Uncharacterized protein YlaL (ylaL) in Bacillus subtilis

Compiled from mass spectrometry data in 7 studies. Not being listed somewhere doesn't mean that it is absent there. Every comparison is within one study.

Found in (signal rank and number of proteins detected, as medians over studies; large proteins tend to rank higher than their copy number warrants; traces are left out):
pellicle biofilm; #830 of 2500 (1 study)
cultured cells; #820 of 1600 (5 studies, 500 to 1100)
spores and germinating cells; #950 of 1500 (1 study)

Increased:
3% ethanol (60 min) vs untreated [Bacillus subtilis PY79 wild-type cells]: 4.2x (n=3)
3% ethanol (60 min) vs untreated, in stressosome deletion strain [Bacillus subtilis PY79 cells with clean deletion of rsbRA-rsbS and all other stressosome components]: 5.2x (n=3)
3% ethanol (60 min) vs untreated, in rsbRA/rsbS stop-codon strain [Bacillus subtilis PY79 cells with stop codons in rsbRA and rsbS and deletion of other stressosome components]: 3.5x (n=3)
60 min at 54 °C vs before heat shock, ymcA deletion [Bacillus subtilis cultures grown in LB medium at 37 °C]: 3.2x (n=3)
transition phase vs late exponential phase, (p)ppGpp0 ymcA double mutant [Bacillus subtilis 168 cells grown in LB]: 1.6x (n=4)
20 h vs 8 h of biofilm growth [pellicle biofilm of Bacillus subtilis NCIB 3610]: 1.5x (n=3)

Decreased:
ymcA deletion vs (p)ppGpp0 parent, late exponential phase [Bacillus subtilis 168 cells grown in LB]: 1.7x (n=4)